## Zea mays LOC100283327 (Photosystem I reaction center subunit IV A)

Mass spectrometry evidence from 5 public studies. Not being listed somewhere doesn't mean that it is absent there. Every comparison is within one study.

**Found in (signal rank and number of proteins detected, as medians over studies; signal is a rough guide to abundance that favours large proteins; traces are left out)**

  leaf (Zea mays with Bipolaris maydis) | no. 24 of 680 (1 study)
  leaf | no. 180 of 1500 (3 studies, 6 to 260)

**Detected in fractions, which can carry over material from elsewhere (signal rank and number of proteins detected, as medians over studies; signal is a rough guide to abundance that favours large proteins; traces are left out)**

  leaf, depleted of abundant proteins | no. 78 of 2100 (1 study)

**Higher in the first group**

  leaves of popcorn inbred line P2 (high nitrogen use efficiency) at V6 stage | low nitrogen (10% N) vs high nitrogen (100% N) | 1.8× (n=3)

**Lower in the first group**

  leaves of popcorn maize seedlings of the osmotic-tolerant inbred line 1824-2 | PEG osmotic stress vs control in tolerant line | 6.3× (n=3)
  leaves of popcorn maize seedlings of the osmotic-sensitive inbred line 1877-3 | PEG osmotic stress vs control in sensitive line | 13× (n=3)